**Proteome of liver from uninfected young European rabbits (rows 1–189 of 1137)**

Livers were taken from young European rabbits that had been mock-infected with buffer and served as controls in a study of rabbit haemorrhagic disease virus. The tissue had been homogenised and stored in RNAlater before the insoluble material was lysed in detergent buffer, digested and analysed by label-free mass spectrometry.

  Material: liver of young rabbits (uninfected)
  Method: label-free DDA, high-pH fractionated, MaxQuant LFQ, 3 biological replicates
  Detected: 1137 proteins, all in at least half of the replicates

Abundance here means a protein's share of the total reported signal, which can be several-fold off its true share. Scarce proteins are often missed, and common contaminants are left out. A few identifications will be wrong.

| Rank | Id | Protein | Amount (%) | Found in |
| --- | --- | --- | --- | --- |
| 1 | G1TD51 | Histone H4 | 11 | 3/3 |
| 2 | CPS1 | Carbamoyl-phosphate synthase 1 | 11 | 3/3 |
| 3 | G1U155 | Histone H2B | 7.4 | 3/3 |
| 4 | ALDH1A1 | Aldehyde dehydrogenase 1A1 | 4.4 | 3/3 |
| 5 | P12337 | Liver carboxylesterase 1 | 3.2 | 3/3 |
| 6 | A0A5F9D173 | Glutamate dehydrogenase (NAD(P)(+)) | 2.2 | 3/3 |
| 7 | ADH1 | Alcohol dehydrogenase 1 | 2 | 3/3 |
| 8 | H2AJ | Histone H2A | 1.9 | 3/3 |
| 9 | HBB1 | Hemoglobin subunit beta-1/2 | 1.9 | 3/3 |
| 10 | EPHX1 | Epoxide hydrolase 1 | 1.7 | 3/3 |
| 11 | H1-4 | Histone H1.4 | 1.3 | 3/3 |
| 12 | G1T6X7 | Carboxylic ester hydrolase | 1.3 | 3/3 |
| 13 | ALB | Albumin | 1.3 | 3/3 |
| 14 | GAPDH | Glyceraldehyde-3-phosphate dehydrogenase | 1.2 | 3/3 |
| 15 | HRG | Histidine-rich glycoprotein | 1.1 | 3/3 |
| 16 | P01948 | Hemoglobin subunit alpha-1/2 | 1.1 | 3/3 |
| 17 | G1SMM6 | Betaine--homocysteine S-methyltransferase | 0.99 | 3/3 |
| 18 | A0A5F9DBD2 | Aldedh domain-containing protein | 0.99 | 3/3 |
| 19 | AKR1C26 | Morphine-6-dehydrogenase | 0.83 | 3/3 |
| 20 | SHMT1 | Serine hydroxymethyltransferase, cytosolic | 0.81 | 3/3 |
| 21 | MDH2 | Malate dehydrogenase | 0.76 | 3/3 |
| 22 | RPS8 | Small ribosomal subunit protein eS8 | 0.7 | 3/3 |
| 23 | A0A5F9D756 | Hemoglobin subunit gamma | 0.65 | 2/3 |
| 24 | LOC127489309 | Aldo_ket_red domain-containing protein | 0.62 | 3/3 |
| 25 | GOT2 | Aspartate aminotransferase, mitochondrial | 0.6 | 3/3 |
| 26 | SELENBP1 | Selenium binding protein 1 | 0.59 | 3/3 |
| 27 | ACSM1 | Acyl-CoA synthetase medium chain family member 1 | 0.49 | 3/3 |
| 28 | ACADSB | Acyl-CoA dehydrogenase short/branched chain | 0.48 | 3/3 |
| 29 | SHMT2 | Serine hydroxymethyltransferase, mitochondrial | 0.47 | 3/3 |
| 30 | ACO1 | Cytoplasmic aconitate hydratase | 0.42 | 3/3 |
| 31 | LDHA | L-lactate dehydrogenase A chain | 0.41 | 3/3 |
| 32 | CAT | Catalase | 0.41 | 3/3 |
| 33 | AHCY | Adenosylhomocysteinase | 0.38 | 3/3 |
| 34 | EEF1A1 | Elongation factor 1-alpha 1 | 0.38 | 3/3 |
| 35 | RPL23A | Large ribosomal subunit protein uL23 | 0.37 | 3/3 |
| 36 | GSTZ1 | Maleylacetoacetate isomerase | 0.36 | 3/3 |
| 37 | GSTM2 | Glutathione S-transferase | 0.35 | 3/3 |
| 38 | AKR1D1 | Aldo-keto reductase family 1 member D1 | 0.35 | 3/3 |
| 39 | CRYZ | Crystallin zeta | 0.34 | 3/3 |
| 40 | AGXT2 | Alanine--glyoxylate aminotransferase 2 | 0.33 | 3/3 |
| 41 | GSTO1 | Glutathione-dependent dehydroascorbate reductase | 0.33 | 3/3 |
| 42 | MTHFD1 | C-1-tetrahydrofolate synthase, cytoplasmic | 0.33 | 3/3 |
| 43 | PGM1 | Phosphoglucomutase-1 | 0.3 | 3/3 |
| 44 | ACOX2 | Peroxisomal acyl-coenzyme A oxidase 2 | 0.29 | 3/3 |
| 45 | ALDOB | Fructose-bisphosphate aldolase B | 0.29 | 3/3 |
| 46 | ACTB | Actin beta | 0.29 | 3/3 |
| 47 | ALDH6A1 | Aldehyde dehydrogenase 6 family member A1 | 0.29 | 3/3 |
| 48 | PTGR1 | Prostaglandin reductase 1 | 0.29 | 3/3 |
| 49 | CYP1A2 | Hydroperoxy icosatetraenoate dehydratase | 0.28 | 3/3 |
| 50 | HPD | 4-hydroxyphenylpyruvate dioxygenase | 0.28 | 3/3 |
| 51 | HADH | Hydroxyacyl-CoA dehydrogenase | 0.28 | 3/3 |
| 52 | TKT | Transketolase | 0.27 | 3/3 |
| 53 | GPD1 | Glycerol-3-phosphate dehydrogenase [NAD(+)], cytoplasmic | 0.27 | 3/3 |
| 54 | ADH4 | Alcohol dehydrogenase class-2 isozyme 2 | 0.27 | 3/3 |
| 55 | ACADS | Acyl-CoA dehydrogenase short chain | 0.27 | 3/3 |
| 56 | UGDH | UDP-glucose 6-dehydrogenase | 0.27 | 3/3 |
| 57 | HSD17B4 | Hydroxysteroid 17-beta dehydrogenase 4 | 0.27 | 3/3 |
| 58 | PON3 | Serum paraoxonase/lactonase 3 | 0.26 | 3/3 |
| 59 | CYP1A1 | Cytochrome P450 1A1 | 0.26 | 3/3 |
| 60 | RPL27A | Large ribosomal subunit protein uL15 | 0.26 | 3/3 |
| 61 | RPL17 | Large ribosomal subunit protein uL22 | 0.25 | 3/3 |
| 62 | G1TN19 | Ornithine carbamoyltransferase, mitochondrial | 0.25 | 3/3 |
| 63 | HGD | Homogentisate 1,2-dioxygenase | 0.25 | 3/3 |
| 64 | RPS3A | Small ribosomal subunit protein eS1 | 0.25 | 3/3 |
| 65 | PCK2 | Phosphoenolpyruvate carboxykinase (GTP) | 0.25 | 3/3 |
| 66 | AOX1 | Aldehyde oxidase | 0.25 | 3/3 |
| 67 | AGXT | Alanine--glyoxylate aminotransferase | 0.25 | 3/3 |
| 68 | HMGCS2 | 3-hydroxy-3-methylglutaryl coenzyme A synthase | 0.24 | 3/3 |
| 69 | LOC100352246 | Carboxylic ester hydrolase | 0.24 | 3/3 |
| 70 | G1SF18 | Carboxylic ester hydrolase | 0.24 | 3/3 |
| 71 | AKR7L | Aldo-keto reductase family 7 like (gene/pseudogene) | 0.24 | 3/3 |
| 72 | A0A5F9D785 | UTP--glucose-1-phosphate uridylyltransferase | 0.24 | 3/3 |
| 73 | RPS4X | Small ribosomal subunit protein eS4 | 0.23 | 3/3 |
| 74 | ATP5F1A | ATP synthase subunit alpha | 0.23 | 3/3 |
| 75 | CA3 | Carbonic anhydrase | 0.23 | 3/3 |
| 76 | A0A5F9CLN2 | Aldedh domain-containing protein | 0.22 | 3/3 |
| 77 | RPL18 | Large ribosomal subunit protein eL18 | 0.22 | 3/3 |
| 78 | DMGDH | Dimethylglycine dehydrogenase | 0.22 | 3/3 |
| 79 | ALDH8A1 | Aldehyde dehydrogenase 8 family member A1 | 0.21 | 3/3 |
| 80 | ADH2-2 | Alcohol dehydrogenase class-2 isozyme 2 | 0.21 | 3/3 |
| 81 | ALDH1L1 | 10-formyltetrahydrofolate dehydrogenase | 0.21 | 3/3 |
| 82 | ACAT1 | Acetyl-CoA acetyltransferase 1 | 0.21 | 3/3 |
| 83 | ASL | Argininosuccinate lyase | 0.2 | 3/3 |
| 84 | GBA3 | Glucosylceramidase beta 3 (gene/pseudogene) | 0.2 | 3/3 |
| 85 | HNRNPU | Heterogeneous nuclear ribonucleoprotein U | 0.2 | 3/3 |
| 86 | RPL7A | Large ribosomal subunit protein eL8 | 0.2 | 3/3 |
| 87 | RPL27 | Large ribosomal subunit protein eL27 | 0.19 | 3/3 |
| 88 | PYGL | Alpha-1,4 glucan phosphorylase | 0.19 | 3/3 |
| 89 | GOT1 | Aspartate aminotransferase | 0.18 | 3/3 |
| 90 | MAOB | Amine oxidase | 0.17 | 3/3 |
| 91 | PIPOX | Sarcosine oxidase | 0.17 | 3/3 |
| 92 | G1TDR0 | Carboxylic ester hydrolase | 0.17 | 3/3 |
| 93 | PCYOX1 | Prenylcysteine oxidase 1 | 0.17 | 3/3 |
| 94 | A0A5F9CHQ5 | medium-chain acyl-CoA ligase | 0.16 | 3/3 |
| 95 | KANSL1L | KAT8 regulatory NSL complex subunit 1 like | 0.16 | 3/3 |
| 96 | A0A5F9CLC1 | S-adenosylmethionine synthase | 0.16 | 3/3 |
| 97 | ILF3 | Interleukin enhancer binding factor 3 | 0.16 | 3/3 |
| 98 | ACOX1 | Acyl-coenzyme A oxidase | 0.16 | 3/3 |
| 99 | PSAT1 | Phosphoserine aminotransferase | 0.15 | 3/3 |
| 100 | ALDH7A1 | Aldehyde dehydrogenase 7 family member A1 | 0.15 | 3/3 |
| 101 | P02251 | Histone H1.3 | 0.15 | 3/3 |
| 102 | UGT2B13 | UDP-glucuronosyltransferase 2B13 | 0.15 | 3/3 |
| 103 | RPL26 | Large ribosomal subunit protein uL24 | 0.15 | 3/3 |
| 104 | A0A5F9D9E9 | Citrulline--aspartate ligase | 0.15 | 3/3 |
| 105 | FAH | Fumarylacetoacetase | 0.15 | 3/3 |
| 106 | ACO2 | Aconitate hydratase, mitochondrial | 0.15 | 3/3 |
| 107 | ECHS1 | Enoyl-CoA hydratase, short chain 1 | 0.15 | 3/3 |
| 108 | RPL5 | Large ribosomal subunit protein uL18 | 0.14 | 3/3 |
| 109 | MACROH2A1 | Core histone macro-H2A | 0.14 | 3/3 |
| 110 | ACAA2 | Acetyl-CoA acyltransferase 2 | 0.14 | 3/3 |
| 111 | RPL4 | Large ribosomal subunit protein uL4 | 0.14 | 3/3 |
| 112 | G1T7Z6 | Phosphoglycerate kinase | 0.14 | 3/3 |
| 113 | A2M | Alpha-2-macroglobulin | 0.14 | 3/3 |
| 114 | SUCLG1 | Succinate--CoA ligase | 0.14 | 3/3 |
| 115 | RPL14 | Large ribosomal subunit protein eL14 | 0.14 | 3/3 |
| 116 | ACAA1 | Acetyl-CoA acyltransferase 1 | 0.14 | 3/3 |
| 117 | A0A5F9CUG0 | 2,4-dienoyl-CoA reductase [(3E)-enoyl-CoA-producing], mitochondrial | 0.14 | 3/3 |
| 118 | ZADH2 | Zinc binding alcohol dehydrogenase domain containing 2 | 0.13 | 3/3 |
| 119 | ATP5F1B | ATP synthase subunit beta | 0.13 | 3/3 |
| 120 | PECR | Peroxisomal trans-2-enoyl-CoA reductase | 0.13 | 3/3 |
| 121 | AADAC | Arylacetamide deacetylase | 0.13 | 3/3 |
| 122 | AOC3 | Amine oxidase | 0.13 | 3/3 |
| 123 | RPS3 | Small ribosomal subunit protein uS3 | 0.13 | 3/3 |
| 124 | FBP1 | Fructose-1,6-bisphosphatase 1 | 0.12 | 3/3 |
| 125 | ACADM | Medium-chain specific acyl-CoA dehydrogenase, mitochondrial | 0.12 | 3/3 |
| 126 | ACSM5 | Acyl-CoA synthetase medium chain family member 5 | 0.12 | 3/3 |
| 127 | RPS6 | Small ribosomal subunit protein eS6 | 0.12 | 3/3 |
| 128 | LDHB | L-lactate dehydrogenase | 0.12 | 3/3 |
| 129 | EHHADH | Enoyl-CoA hydratase | 0.12 | 3/3 |
| 130 | GSTA5 | Glutathione S-transferase alpha I | 0.11 | 3/3 |
| 131 | TKFC | ATP-dependent dihydroxyacetone kinase | 0.11 | 3/3 |
| 132 | RPS24 | Small ribosomal subunit protein eS24 | 0.11 | 3/3 |
| 133 | RPL24 | Large ribosomal subunit protein eL24 | 0.11 | 3/3 |
| 134 | TF | Serotransferrin | 0.11 | 3/3 |
| 135 | RPL21 | Large ribosomal subunit protein eL21 | 0.11 | 3/3 |
| 136 | RPL29 | Large ribosomal subunit protein eL29 | 0.1 | 3/3 |
| 137 | CYP2E1 | Cytochrome P450 2E1 | 0.1 | 3/3 |
| 138 | G1ST96 | 60S ribosomal protein L13 | 0.1 | 3/3 |
| 139 | TST | Sulfurtransferase | 0.1 | 3/3 |
| 140 | GUSB | Beta-glucuronidase | 0.1 | 3/3 |
| 141 | SULT3A1 | Amine sulfotransferase | 0.099 | 3/3 |
| 142 | SORD | Sorbitol dehydrogenase | 0.098 | 3/3 |
| 143 | HSD17B10 | Hydroxysteroid 17-beta dehydrogenase 10 | 0.098 | 3/3 |
| 144 | RPL31 | Large ribosomal subunit protein eL31 | 0.094 | 3/3 |
| 145 | H2BC21 | Histone H2B | 0.093 | 3/3 |
| 146 | RPL6 | Large ribosomal subunit protein eL6 | 0.092 | 3/3 |
| 147 | G1SYJ4 | 2-phospho-D-glycerate hydro-lyase | 0.09 | 3/3 |
| 148 | PRDX1 | Peroxiredoxin-1 | 0.088 | 3/3 |
| 149 | IGHM | Ig gamma chain C region | 0.085 | 3/3 |
| 150 | DHRS4 | Dehydrogenase/reductase SDR family member 4 | 0.085 | 3/3 |
| 151 | NIPSNAP3A | Nipsnap homolog 3A | 0.084 | 3/3 |
| 152 | A0A5F9DGV4 | Bile acid-CoA:amino acid N-acyltransferase | 0.084 | 3/3 |
| 153 | AKR1A1 | Aldo-keto reductase family 1 member A1 | 0.084 | 3/3 |
| 154 | HSPA8 | Heat shock protein family A (Hsp70) member 8 | 0.084 | 3/3 |
| 155 | H1-3 | H1.3 linker histone, cluster member | 0.083 | 3/3 |
| 156 | IDH1 | Isocitrate dehydrogenase | 0.08 | 3/3 |
| 157 | G1SKN0 | Cytochrome b-c1 complex subunit 2, mitochondrial | 0.079 | 3/3 |
| 158 | G1U8P2 | Ribosomal protein L19 | 0.079 | 3/3 |
| 159 | ACAT2 | Acetyl-CoA acetyltransferase 2 | 0.078 | 3/3 |
| 160 | G1TIG2 | NADP-dependent oxidoreductase domain-containing protein | 0.077 | 3/3 |
| 161 | RPL32 | Large ribosomal subunit protein eL32 | 0.076 | 3/3 |
| 162 | MGST1 | Microsomal glutathione S-transferase 1 | 0.076 | 3/3 |
| 163 | LOC100353185 | Aldo_ket_red domain-containing protein | 0.076 | 3/3 |
| 164 | CYB5A | Cytochrome b5 | 0.074 | 3/3 |
| 165 | GCDH | Glutaryl-CoA dehydrogenase | 0.074 | 3/3 |
| 166 | RGN | Regucalcin | 0.074 | 3/3 |
| 167 | G1SNS5 | Rab GDP dissociation inhibitor | 0.073 | 3/3 |
| 168 | LOC100337941 | glutathione transferase | 0.073 | 3/3 |
| 169 | GCKR | Glucokinase regulator | 0.073 | 3/3 |
| 170 | G1T756 | Aldo_ket_red domain-containing protein | 0.072 | 3/3 |
| 171 | HSDL2 | Hydroxysteroid dehydrogenase like 2 | 0.071 | 3/3 |
| 172 | UGT1-4 | UDP-glucuronosyltransferase | 0.071 | 3/3 |
| 173 | RPL9 | Large ribosomal subunit protein uL6 | 0.071 | 3/3 |
| 174 | LOC100345202 | Carbonyl reductase (NADPH) | 0.071 | 3/3 |
| 175 | LAP3 | Cytosol aminopeptidase | 0.07 | 3/3 |
| 176 | FMO1 | Flavin-containing monooxygenase 1 | 0.068 | 3/3 |
| 177 | PGD | 6-phosphogluconate dehydrogenase, decarboxylating | 0.068 | 3/3 |
| 178 | GATM | Glycine amidinotransferase, mitochondrial | 0.067 | 3/3 |
| 179 | G1TUE0 | Fumarate hydratase, mitochondrial | 0.066 | 3/3 |
| 180 | MTTP | Microsomal triglyceride transfer protein large subunit | 0.066 | 3/3 |
| 181 | UPB1 | Beta-ureidopropionase 1 | 0.066 | 3/3 |
| 182 | SYNCRIP | Synaptotagmin binding cytoplasmic RNA interacting protein | 0.064 | 3/3 |
| 183 | ALDH5A1 | Succinate-semialdehyde dehydrogenase | 0.064 | 3/3 |
| 184 | H1-1 | H1.1 linker histone, cluster member | 0.064 | 3/3 |
| 185 | FMO3 | Flavin-containing monooxygenase 3 | 0.063 | 3/3 |
| 186 | CYP2A11 | Cytochrome P450 2A11 | 0.063 | 3/3 |
| 187 | IDH2 | Isocitrate dehydrogenase | 0.063 | 3/3 |
| 188 | XYLB | Xylulose kinase | 0.063 | 3/3 |
| 189 | RPL7 | Large ribosomal subunit protein uL30 | 0.062 | 3/3 |

Hepatocyte enzymes are among the most abundant proteins, including carbamoyl-phosphate synthase 1 of the urea cycle, alcohol and aldehyde dehydrogenases, carboxylesterases and glutamate dehydrogenase. Histones rank unusually high, which likely reflects the pelleted, nucleus-rich material that was lysed. Haemoglobin and plasma proteins such as albumin and histidine-rich glycoprotein come from blood held in the organ.